# PF3D7_1032100 (mRNA-decapping enzyme subunit 1, putative), Plasmodium falciparum

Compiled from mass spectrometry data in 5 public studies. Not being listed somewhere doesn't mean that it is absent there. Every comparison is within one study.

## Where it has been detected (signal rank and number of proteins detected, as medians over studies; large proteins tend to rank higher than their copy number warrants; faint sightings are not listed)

- gametocytes — #660 of 4300 (1 study)
- cultured cells — #990 of 3800 (2 studies, 750 to 1200)
- cultured cells (Plasmodium falciparum with Homo sapiens) — #1300 of 2500 (1 study)
- asexual blood stage (Plasmodium falciparum with Homo sapiens) — #2300 of 5900 (1 study)

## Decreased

- GD1 knockout vs wild type, day 5 [Plasmodium falciparum gametocytes in cultured human red blood cells]: 1.9-fold (n=5)

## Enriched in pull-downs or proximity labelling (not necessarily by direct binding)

- PhIL1-BirA-GFP with biotin vs wild-type 3D7 with biotin [streptavidin pull-downs from Plasmodium falciparum PfPhIL1-BirA-GFP blood-stage parasites vs streptavidin pull-downs from Plasmodium falciparum 3D7 blood-stage parasites]: 2.5-fold (n=2)